## Heart proteome of juvenile female rhesus macaques [1-300 of 3309]

Heart tissue was collected from juvenile female rhesus macaques about 3 years old within a survey of aging across many organs. Proteins were quantified label-free by data-independent acquisition.

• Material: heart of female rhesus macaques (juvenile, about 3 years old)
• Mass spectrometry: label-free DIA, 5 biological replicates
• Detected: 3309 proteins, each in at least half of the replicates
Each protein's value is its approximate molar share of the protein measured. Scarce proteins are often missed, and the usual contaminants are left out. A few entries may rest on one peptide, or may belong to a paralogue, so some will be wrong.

| Rank | Id | Protein name | Share (ppm) | Detected in |
| --- | --- | --- | --- | --- |
| 1 | ACTC1 | Actin, cytoplasmic 1 | 120000 | 5/5 |
| 2 | HBB | Hemoglobin subunit epsilon 1 | 50000 | 5/5 |
| 3 | LOC100428939 | Myosin-7 | 40000 | 5/5 |
| 4 | MYL3 | Myosin light chain 3 | 28000 | 5/5 |
| 5 | MYL2 | Myosin light chain 2 | 27000 | 5/5 |
| 6 | EGK_15803 | Albumin | 27000 | 5/5 |
| 7 | F6XAW9 |  | 23000 | 5/5 |
| 8 | ATP5F1A | ATP synthase subunit alpha | 17000 | 5/5 |
| 9 | A0A1D5R2J4 |  | 17000 | 5/5 |
| 10 | CKM | Creatine kinase M-type | 17000 | 5/5 |
| 11 | ATP5F1B | ATP synthase subunit beta | 16000 | 5/5 |
| 12 | HBA | Hemoglobin subunit alpha | 16000 | 5/5 |
| 13 | EGK_16645 | Creatine kinase S-type, mitochondrial | 14000 | 5/5 |
| 14 | SLC25A4 | ADP/ATP translocase | 14000 | 5/5 |
| 15 | MDH2 | Malate dehydrogenase | 9900 | 5/5 |
| 16 | TNNT1 | Troponin I, cardiac muscle | 8200 | 5/5 |
| 17 | MT-CO2 | Cytochrome c oxidase subunit 2 | 8200 | 5/5 |
| 18 | DES | Desmin | 7700 | 5/5 |
| 19 | ACTN2 | F-actin cross-linking protein | 7200 | 5/5 |
| 20 | IDH2 | Isocitrate dehydrogenase [NADP] | 6900 | 5/5 |
| 21 | A0A1D5QWE2 |  | 6500 | 5/5 |
| 22 | MB | Myoglobin | 6400 | 5/5 |
| 23 | CYCS | Cytochrome c | 6200 | 5/5 |
| 24 | LDHB | L-lactate dehydrogenase | 6000 | 5/5 |
| 25 | GAPDH | Glyceraldehyde-3-phosphate dehydrogenase | 5900 | 5/5 |
| 26 | A0A1D5QPJ7 |  | 5400 | 5/5 |
| 27 | EGK_05375 | Malate dehydrogenase | 5400 | 5/5 |
| 28 | FABP3 | Fatty acid binding protein 3 | 5200 | 5/5 |
| 29 | UQCRC1 | Cytochrome b-c1 complex subunit 1, mitochondrial | 5000 | 5/5 |
| 30 | A0A1D5QXJ9 |  | 5000 | 5/5 |
| 31 | A0A1D5Q8M5 |  | 4600 | 5/5 |
| 32 | SLC25A3 | Solute carrier family 25 member 3 | 4400 | 5/5 |
| 33 | A0A1D5R944 |  | 4300 | 5/5 |
| 34 | A0A1D5QD54 |  | 4200 | 5/5 |
| 35 | F7AP85 |  | 4200 | 5/5 |
| 36 | EGK_21329 | SCP2 domain-containing protein | 4100 | 5/5 |
| 37 | G7NI41 |  | 4000 | 5/5 |
| 38 | PKM2 | Pyruvate kinase | 4000 | 5/5 |
| 39 | CS | Citrate synthase | 3800 | 5/5 |
| 40 | DONSON | ATP synthase peripheral stalk subunit OSCP, mitochondrial | 3700 | 5/5 |
| 41 | COX5A | Cytochrome c oxidase subunit 5A, mitochondrial | 3700 | 5/5 |
| 42 | LOC705178 | Cytochrome b-c1 complex subunit Rieske, mitochondrial | 3300 | 5/5 |
| 43 | NDUFA4 | Cytochrome c oxidase subunit NDUFA4 | 3300 | 5/5 |
| 44 | MYH13 | Myosin-7 | 3300 | 5/5 |
| 45 | EGK_06583 | Hemoglobin epsilon chain | 3200 | 5/5 |
| 46 | A0A1D5R244 |  | 3200 | 5/5 |
| 47 | ACO2 | Aconitate hydratase, mitochondrial | 3200 | 5/5 |
| 48 | GOT2 | Aspartate aminotransferase | 3200 | 5/5 |
| 49 | VIM | Vimentin | 3200 | 5/5 |
| 50 | H2BC10 | Histone H2B | 3000 | 5/5 |
| 51 | F6SYJ3 |  | 2900 | 5/5 |
| 52 | F6RL33 | Ig-like domain-containing protein | 2700 | 5/5 |
| 53 | ATP6 | ATP synthase subunit a | 2700 | 4/5 |
| 54 | F7HJS5 |  | 2700 | 5/5 |
| 55 | VDAC2 | Non-selective voltage-gated ion channel VDAC2 | 2600 | 5/5 |
| 56 | ACTN1 | Actinin alpha 1 | 2600 | 5/5 |
| 57 | HSPB1 | Heat shock protein beta-1 | 2600 | 5/5 |
| 58 | A0A1D5R999 |  | 2600 | 5/5 |
| 59 | EEF1A1 | Elongation factor 1-alpha | 2500 | 5/5 |
| 60 | A0A1D5QNS3 |  | 2500 | 5/5 |
| 61 | COX6C | Cytochrome c oxidase subunit 6C | 2400 | 5/5 |
| 62 | STK11 | ATP synthase F(1) complex subunit delta, mitochondrial | 2400 | 5/5 |
| 63 | COX5B | Cytochrome c oxidase subunit 5B, mitochondrial | 2400 | 5/5 |
| 64 | H9Z595 |  | 2400 | 5/5 |
| 65 | A0A1D5QBY1 |  | 2300 | 5/5 |
| 66 | A0A1D5Q706 |  | 2300 | 5/5 |
| 67 | GOT1 | Aspartate aminotransferase | 2300 | 5/5 |
| 68 | LOC115945174 | Histone H3 | 2200 | 5/5 |
| 69 | A0A1D5R3S0 |  | 2200 | 5/5 |
| 70 | COX6B1 | Cytochrome c oxidase subunit 6B1 | 2200 | 5/5 |
| 71 | EGK_08196 | Myosin heavy chain 4 | 2000 | 5/5 |
| 72 | SOD2 | Superoxide dismutase [Mn], mitochondrial | 2000 | 5/5 |
| 73 | HADHA | Trifunctional enzyme subunit alpha, mitochondrial | 2000 | 5/5 |
| 74 | EGK_21185 | NAD(P) transhydrogenase, mitochondrial | 2000 | 5/5 |
| 75 | UQCRQ | Cytochrome b-c1 complex subunit 8 | 2000 | 5/5 |
| 76 | NDUFS1 | NADH-ubiquinone oxidoreductase 75 kDa subunit, mitochondrial | 1900 | 5/5 |
| 77 | MYOZ2 | Myozenin 2 | 1900 | 5/5 |
| 78 | DLD | Dihydrolipoyl dehydrogenase | 1800 | 5/5 |
| 79 | FHL2 | Four and a half LIM domains 2 | 1800 | 5/5 |
| 80 | F1D885 | Anti-quaternary epitope monoclonal antibody heavy chain | 1700 | 5/5 |
| 81 | TNNC1 | Troponin C, slow skeletal and cardiac muscles | 1700 | 5/5 |
| 82 | G7N6T5 |  | 1700 | 5/5 |
| 83 | A0A1D5Q0H4 |  | 1600 | 5/5 |
| 84 | ACADVL | Very long-chain specific acyl-CoA dehydrogenase, mitochondrial | 1500 | 5/5 |
| 85 | ETFB | Electron transfer flavoprotein subunit beta | 1500 | 5/5 |
| 86 | A0A1D5RC92 |  | 1500 | 5/5 |
| 87 | UQCRC2 | Ubiquinol-cytochrome c reductase core protein II | 1500 | 5/5 |
| 88 | HSPD1 | 60 kDa heat shock protein, mitochondrial | 1500 | 5/5 |
| 89 | A0A1D5QSQ7 |  | 1500 | 5/5 |
| 90 | TPI1 | Triosephosphate isomerase | 1500 | 5/5 |
| 91 | A0A1D5QEI2 |  | 1400 | 5/5 |
| 92 | ATP5PD | ATP synthase peripheral stalk subunit d, mitochondrial | 1400 | 5/5 |
| 93 | ATP2A2 | Calcium-transporting ATPase | 1400 | 5/5 |
| 94 | DLST | Dihydrolipoyllysine-residue succinyltransferase component of 2-oxoglutarate dehydrogenase complex, mitochondrial | 1400 | 5/5 |
| 95 | A0A1D5Q361 |  | 1300 | 5/5 |
| 96 | NDUFV1 | NADH dehydrogenase [ubiquinone] flavoprotein 1, mitochondrial | 1300 | 5/5 |
| 97 | C20H16orf96 | Chromosome 20 C16orf96 homolog | 1300 | 5/5 |
| 98 | A0A1D5R3V0 |  | 1300 | 5/5 |
| 99 | EGK_13188 | Protein KNP-I | 1300 | 5/5 |
| 100 | DECR1 | 2,4-dienoyl-CoA reductase [(3E)-enoyl-CoA-producing], mitochondrial | 1300 | 5/5 |
| 101 | G7N0E8 |  | 1200 | 5/5 |
| 102 | ACAA2 | 3-ketoacyl-CoA thiolase, mitochondrial | 1200 | 5/5 |
| 103 | HSPA8 | Heat shock cognate 71 kDa protein | 1200 | 5/5 |
| 104 | F6QFM9 |  | 1200 | 5/5 |
| 105 | NDUFA9 | NADH dehydrogenase [ubiquinone] 1 alpha subcomplex subunit 9, mitochondrial | 1200 | 5/5 |
| 106 | SDHA | Succinate dehydrogenase [ubiquinone] flavoprotein subunit, mitochondrial | 1200 | 5/5 |
| 107 | GAK | Cyclin-G-associated kinase | 1200 | 5/5 |
| 108 | PDHA1 | Pyruvate dehydrogenase E1 component subunit alpha | 1200 | 5/5 |
| 109 | EGK_04613 | Collagen alpha-1(III) chain | 1200 | 5/5 |
| 110 | DLAT | Dihydrolipoamide acetyltransferase component of pyruvate dehydrogenase complex | 1200 | 5/5 |
| 111 | H9EUW3 |  | 1200 | 5/5 |
| 112 | F1D890 | Anti-quaternary epitope monoclonal antibody light chain | 1100 | 5/5 |
| 113 | F7AEW6 |  | 1100 | 5/5 |
| 114 | TUFM | Elongation factor Tu | 1100 | 5/5 |
| 115 | A0A1D5QZX6 |  | 1100 | 5/5 |
| 116 | A0A1D5RDJ3 |  | 1100 | 5/5 |
| 117 | PDLIM5 | PDZ and LIM domain 5 | 1100 | 5/5 |
| 118 | SERPINA1 | Alpha-1-antitrypsin | 1000 | 5/5 |
| 119 | TPM3 | Tropomyosin 3 | 1000 | 5/5 |
| 120 | A0A1D5QP80 |  | 1000 | 5/5 |
| 121 | PYGM | Alpha-1,4 glucan phosphorylase | 1000 | 5/5 |
| 122 | SOD1 | Superoxide dismutase [Cu-Zn] | 1000 | 5/5 |
| 123 | A0A1D5RJR7 |  | 1000 | 5/5 |
| 124 | A0A1D5R8D1 |  | 990 | 5/5 |
| 125 | APOA1 | Apolipoprotein A-I | 980 | 5/5 |
| 126 | NDUFA2 | NADH dehydrogenase [ubiquinone] 1 alpha subcomplex subunit 2 | 970 | 5/5 |
| 127 | EGK_01542 | Heat shock 70 kDa protein 6 | 960 | 5/5 |
| 128 | ALDH2 | aldehyde dehydrogenase (NAD(+)) | 950 | 5/5 |
| 129 | ACAT1 | Acetyl-CoA acetyltransferase, mitochondrial | 940 | 5/5 |
| 130 | PEBP1 | Phosphatidylethanolamine-binding protein 1 | 940 | 5/5 |
| 131 | A0A1D5QFN7 |  | 940 | 5/5 |
| 132 | GPRIN2 | G protein-regulated inducer of neurite outgrowth 2 | 930 | 5/5 |
| 133 | GPD1L | Glycerol-3-phosphate dehydrogenase [NAD(+)] | 910 | 5/5 |
| 134 | ACOT13 | Acyl-coenzyme A thioesterase 13 | 910 | 5/5 |
| 135 | NDUFB10 | NADH dehydrogenase [ubiquinone] 1 beta subcomplex subunit 10 | 900 | 5/5 |
| 136 | OGDH | 2-oxoglutarate dehydrogenase complex component E1 | 880 | 5/5 |
| 137 | NDUFA10 | NADH dehydrogenase [ubiquinone] 1 alpha subcomplex subunit 10, mitochondrial | 870 | 5/5 |
| 138 | AKR1B1 | aldose reductase | 850 | 5/5 |
| 139 | PRDX5 | Peroxiredoxin-5 | 850 | 5/5 |
| 140 | ENO1 | phosphopyruvate hydratase | 850 | 5/5 |
| 141 | F6WHL1 |  | 830 | 5/5 |
| 142 | HSP90AB1 | Heat shock protein 90 alpha family class B member 1 | 820 | 5/5 |
| 143 | HADH | Hydroxyacyl-coenzyme A dehydrogenase, mitochondrial | 820 | 5/5 |
| 144 | LOC700393 | Actin, cytoplasmic 1 | 790 | 5/5 |
| 145 | ACTG1 | Actin, cytoplasmic 1 | 790 | 5/5 |
| 146 | SUCLG1 | Succinate--CoA ligase [ADP/GDP-forming] subunit alpha, mitochondrial | 780 | 5/5 |
| 147 | F7G702 |  | 780 | 5/5 |
| 148 | ETFA | Electron transfer flavoprotein subunit alpha | 780 | 5/5 |
| 149 | EGK_10517 | Cytochrome c oxidase subunit 7A1, mitochondrial | 780 | 5/5 |
| 150 | A0A1D5RED3 |  | 780 | 5/5 |
| 151 | ATP5E | ATP synthase F1 subunit epsilon | 780 | 5/5 |
| 152 | NDUFC2 | NADH dehydrogenase [ubiquinone] 1 subunit C2 | 770 | 5/5 |
| 153 | F7C7H6 |  | 750 | 5/5 |
| 154 | EGK_12444 | Sarcalumenin | 740 | 5/5 |
| 155 | NDUFS5 | NADH dehydrogenase [ubiquinone] iron-sulfur protein 5 | 740 | 5/5 |
| 156 | PRDX3 | Thioredoxin-dependent peroxide reductase, mitochondrial | 730 | 5/5 |
| 157 | A0A1D5QYU3 |  | 720 | 5/5 |
| 158 | ATP5MF | Pentatricopeptide repeat-containing protein 1, mitochondrial | 720 | 5/5 |
| 159 | IMMT | MICOS complex subunit MIC60 | 710 | 5/5 |
| 160 | EGK_13158 | Collagen alpha-1(VI) chain | 690 | 5/5 |
| 161 | NME2 | Nucleoside diphosphate kinase | 690 | 5/5 |
| 162 | SUCLA2 | Succinate--CoA ligase [ADP-forming] subunit beta, mitochondrial | 690 | 5/5 |
| 163 | VDAC3 | Non-selective voltage-gated ion channel VDAC3 | 690 | 5/5 |
| 164 | DCN | Decorin | 680 | 5/5 |
| 165 | CSRP3 | Cysteine and glycine rich protein 3 | 670 | 5/5 |
| 166 | COL1A2 | Collagen alpha-2(I) chain | 660 | 5/5 |
| 167 | SFN | 14-3-3 protein sigma | 660 | 5/5 |
| 168 | A0A1D5R1N5 |  | 640 | 5/5 |
| 169 | ATP8 | ATP synthase complex subunit 8 | 630 | 5/5 |
| 170 | AKR1B10 | Aldo-keto reductase family 1 member B10 | 630 | 5/5 |
| 171 | HSPA9 | Stress-70 protein, mitochondrial | 630 | 5/5 |
| 172 | PGK1 | Phosphoglycerate kinase | 630 | 5/5 |
| 173 | FLNC | Filamin C | 620 | 5/5 |
| 174 | NDUFV2 | NADH dehydrogenase [ubiquinone] flavoprotein 2, mitochondrial | 620 | 5/5 |
| 175 | CASQ2 | Calsequestrin | 610 | 5/5 |
| 176 | SUCLG2 | Succinate--CoA ligase [GDP-forming] subunit beta, mitochondrial | 610 | 5/5 |
| 177 | MURC | Muscle-restricted coiled-coil protein | 600 | 5/5 |
| 178 | NDUFS2 | NADH dehydrogenase [ubiquinone] iron-sulfur protein 2, mitochondrial | 590 | 5/5 |
| 179 | CYC1 | Cytochrome c1, heme protein, mitochondrial | 580 | 5/5 |
| 180 | NDUFB4 | NADH dehydrogenase [ubiquinone] 1 beta subcomplex subunit 4 | 580 | 5/5 |
| 181 | NDUFA5 | NADH dehydrogenase [ubiquinone] 1 alpha subcomplex subunit 5 | 570 | 5/5 |
| 182 | PFKP | ATP-dependent 6-phosphofructokinase | 570 | 5/5 |
| 183 | ACSL1 | Long-chain-fatty-acid--CoA ligase | 570 | 5/5 |
| 184 | CFL2 | Cofilin-2 | 560 | 5/5 |
| 185 | A0A1D5QPZ4 |  | 560 | 5/5 |
| 186 | A0A1D5R4U5 |  | 550 | 5/5 |
| 187 | EGK_12095 | Serotransferrin | 550 | 5/5 |
| 188 | AK3 | Adenylate kinase 3 | 550 | 5/5 |
| 189 | PYGB | Alpha-1,4 glucan phosphorylase | 550 | 5/5 |
| 190 | ACSS1 | Acetyl-coenzyme A synthetase | 550 | 5/5 |
| 191 | H1-4 | H1.4 linker histone, cluster member | 550 | 5/5 |
| 192 | I2CUW4 |  | 540 | 5/5 |
| 193 | CPT1B | Carnitine O-palmitoyltransferase 1, muscle isoform | 530 | 5/5 |
| 194 | CPNE3 | Copine-3 | 520 | 5/5 |
| 195 | A0A1D5Q4D3 |  | 520 | 5/5 |
| 196 | H9H2N4 |  | 520 | 5/5 |
| 197 | LOC708660 | Ubiquinol-cytochrome c reductase hinge protein | 510 | 5/5 |
| 198 | SDHB | Succinate dehydrogenase [ubiquinone] iron-sulfur subunit, mitochondrial | 510 | 5/5 |
| 199 | ACADS | Short-chain specific acyl-CoA dehydrogenase, mitochondrial | 510 | 5/5 |
| 200 | TUBA4A | Tubulin alpha chain | 510 | 5/5 |
| 201 | VCL | Vinculin | 510 | 5/5 |
| 202 | A0A1D5Q0I4 |  | 510 | 5/5 |
| 203 | F7EJW4 | NADH dehydrogenase [ubiquinone] iron-sulfur protein 5 | 490 | 5/5 |
| 204 | AKR1C1 | Aldo-keto reductase family 1 member C1 | 490 | 5/5 |
| 205 | LUM | Lumican | 490 | 5/5 |
| 206 | PRDX2 | Peroxiredoxin-2 | 490 | 5/5 |
| 207 | TTN | Titin | 480 | 5/5 |
| 208 | EGK_05927 | Glutathione S-transferase | 470 | 5/5 |
| 209 | A0A1D5Q5I8 |  | 470 | 5/5 |
| 210 | COL6A3 | Collagen type VI alpha 3 chain | 470 | 5/5 |
| 211 | ETFDH | Electron transfer flavoprotein-ubiquinone oxidoreductase | 470 | 5/5 |
| 212 | OGDHL | 2-oxoglutarate dehydrogenase-like, mitochondrial | 470 | 5/5 |
| 213 | GSTK1 | Glutathione S-transferase kappa | 470 | 5/5 |
| 214 | NDUFB6 | NADH dehydrogenase [ubiquinone] 1 beta subcomplex subunit 6 | 460 | 5/5 |
| 215 | EGK_20210 | Enoyl-CoA hydratase, mitochondrial | 460 | 5/5 |
| 216 | F6WJ86 |  | 460 | 5/5 |
| 217 | EGK_01058 | Glutathione S-transferase | 460 | 5/5 |
| 218 | MPC1 | Mitochondrial pyruvate carrier | 460 | 5/5 |
| 219 | A0A1D5RDY2 |  | 440 | 5/5 |
| 220 | HSD17B10 | 3-hydroxyacyl-CoA dehydrogenase type-2 | 440 | 5/5 |
| 221 | ACOT4 | palmitoyl-CoA hydrolase | 430 | 5/5 |
| 222 | COL4A3 | Collagen type IV alpha 3 chain | 430 | 5/5 |
| 223 | A0A1D5QVB8 |  | 430 | 5/5 |
| 224 | A0A1D5QB83 |  | 430 | 5/5 |
| 225 | PSAP | Prosaposin | 420 | 5/5 |
| 226 | ATP1B1 | Sodium/potassium-transporting ATPase subunit beta | 420 | 5/5 |
| 227 | ATP5PF | ATP synthase peripheral stalk subunit F6, mitochondrial | 420 | 5/5 |
| 228 | ANXA6 | Annexin | 420 | 5/5 |
| 229 | YWHAE | 14-3-3 protein epsilon | 420 | 5/5 |
| 230 | A0A1D5Q182 |  | 410 | 5/5 |
| 231 | EGK_09942 | Perilipin-4 | 410 | 5/5 |
| 232 | CRIP2 | Cysteine-rich protein 2 | 410 | 5/5 |
| 233 | EGK_01867 | Laminin subunit gamma-1 | 410 | 5/5 |
| 234 | A0A1D5Q9Y0 |  | 410 | 5/5 |
| 235 | EGK_03108 | NADH dehydrogenase [ubiquinone] 1 alpha subcomplex subunit 6 | 410 | 5/5 |
| 236 | EGK_10578 | Delta(3,5)-Delta(2,4)-dienoyl-CoA isomerase, mitochondrial | 400 | 5/5 |
| 237 | A0A1D5QLC1 |  | 400 | 5/5 |
| 238 | A0A1D5R0G7 |  | 400 | 5/5 |
| 239 | GPI | Glucose-6-phosphate isomerase | 400 | 5/5 |
| 240 | PRDX6 | Peroxiredoxin-6 | 400 | 5/5 |
| 241 | NDUFA12 | NADH dehydrogenase [ubiquinone] 1 alpha subcomplex subunit 12 | 400 | 5/5 |
| 242 | A0A1D5QQZ2 |  | 390 | 5/5 |
| 243 | PLBD1 | Phospholipase B-like | 390 | 5/5 |
| 244 | EGK_01892 | Torsin-1A-interacting protein 1 | 390 | 5/5 |
| 245 | EEF2 | Elongation factor 2 | 390 | 5/5 |
| 246 | A0A1D5QKU6 |  | 380 | 5/5 |
| 247 | RPS27A | Ubiquitin-ribosomal protein eS31 fusion protein | 380 | 5/5 |
| 248 | AHNAK | AHNAK nucleoprotein | 380 | 5/5 |
| 249 | F6Y4T3 |  | 380 | 5/5 |
| 250 | PKP2 | Plakophilin 2 | 380 | 5/5 |
| 251 | F6VFS0 |  | 380 | 5/5 |
| 252 | S100A6 | Protein S100 | 380 | 5/5 |
| 253 | A0A1D5QTJ0 |  | 380 | 5/5 |
| 254 | CAV1 | Caveolin-1 | 380 | 5/5 |
| 255 | PPIF | Peptidyl-prolyl cis-trans isomerase | 370 | 5/5 |
| 256 | A0A1D5RL49 |  | 370 | 5/5 |
| 257 | EGK_12823 | Ubiquinone biosynthesis protein | 370 | 5/5 |
| 258 | NDUFA13 | NADH dehydrogenase [ubiquinone] 1 alpha subcomplex subunit 13 | 370 | 5/5 |
| 259 | SLC25A12 | Calcium-binding mitochondrial carrier protein Aralar1 | 370 | 5/5 |
| 260 | MYL6 | Myosin light polypeptide 6 | 360 | 5/5 |
| 261 | F6QQP0 | Ig-like domain-containing protein | 360 | 5/5 |
| 262 | ATP5I | ATP synthase F(0) complex subunit e, mitochondrial | 360 | 5/5 |
| 263 | F7GMK4 | Ig-like domain-containing protein | 360 | 5/5 |
| 264 | PRELP | Prolargin | 350 | 5/5 |
| 265 | HK1 | Hexokinase-2 | 340 | 5/5 |
| 266 | WDR1 | WD repeat-containing protein 1 | 340 | 5/5 |
| 267 | CAVIN1 | Caveolae associated protein 1 | 330 | 5/5 |
| 268 | NDUFA11 | NADH dehydrogenase [ubiquinone] 1 alpha subcomplex subunit 11 | 330 | 5/5 |
| 269 | COX7C | Cytochrome c oxidase subunit 7C, mitochondrial | 320 | 5/5 |
| 270 | LDHD | Probable D-lactate dehydrogenase, mitochondrial | 320 | 5/5 |
| 271 | EGK_00380 | Myomesin-3 | 320 | 5/5 |
| 272 | F6YW79 |  | 320 | 5/5 |
| 273 | IDH3G | Isocitrate dehydrogenase [NAD] subunit, mitochondrial | 310 | 5/5 |
| 274 | SORBS2 | Sorbin and SH3 domain containing 2 | 310 | 5/5 |
| 275 | A0A1D5QMZ9 |  | 310 | 5/5 |
| 276 | ALDH6A1 | Methylmalonate-semialdehyde/malonate-semialdehyde dehydrogenase [acylating], mitochondrial | 310 | 5/5 |
| 277 | F7D9J7 |  | 310 | 5/5 |
| 278 | COL4A2 | Collagen type IV alpha 2 chain | 310 | 5/5 |
| 279 | NDUFB8 | NADH dehydrogenase [ubiquinone] 1 beta subcomplex subunit 8, mitochondrial | 310 | 5/5 |
| 280 | HSPB7 | Heat shock protein beta-7 | 300 | 5/5 |
| 281 | F7HS46 |  | 300 | 5/5 |
| 282 | A0A1D5RJI2 |  | 300 | 5/5 |
| 283 | OXCT1 | Succinyl-CoA:3-ketoacid-coenzyme A transferase | 300 | 5/5 |
| 284 | AKR1D1 | Aldo-keto reductase family 1 member D1 | 290 | 5/5 |
| 285 | NUP160 | Nucleoporin 160 | 290 | 5/5 |
| 286 | SLMAP | Sarcolemmal membrane-associated protein | 290 | 5/5 |
| 287 | NID1 | Nidogen-1 | 290 | 5/5 |
| 288 | APOA2 | Apolipoprotein A-II | 290 | 5/5 |
| 289 | H9Z620 |  | 290 | 5/5 |
| 290 | EGK_08060 | Mitochondrial 2-oxoglutarate/malate carrier protein | 290 | 5/5 |
| 291 | AOX1 | aldehyde oxidase | 290 | 3/5 |
| 292 | SELENBP1 | Methanethiol oxidase | 290 | 5/5 |
| 293 | ECI1 | Enoyl-CoA delta isomerase 1, mitochondrial | 280 | 5/5 |
| 294 | PFN1 | Profilin | 280 | 5/5 |
| 295 | SPTBN1 | Spectrin beta chain | 280 | 5/5 |
| 296 | F7D7L3 | Ig-like domain-containing protein | 280 | 5/5 |
| 297 | NEBL | Nebulette | 280 | 5/5 |
| 298 | DNAJC10 | DnaJ homolog subfamily C member 10 | 280 | 5/5 |
| 299 | FH | Fumarate hydratase, mitochondrial | 270 | 5/5 |
| 300 | RAB33B | small monomeric GTPase | 270 | 5/5 |

Sarcomeric proteins dominate the top of the list: actin, myosin-7, and the ventricular light chains MYL2 and MYL3. Oxidative phosphorylation enzymes, creatine kinases and myoglobin follow, which fits the mitochondria-rich, energy-demanding heart. Hemoglobin and albumin come from blood in the tissue, and several gene symbols do not match their descriptions (for example TNNT1 listed as cardiac troponin I), so rely on the descriptions.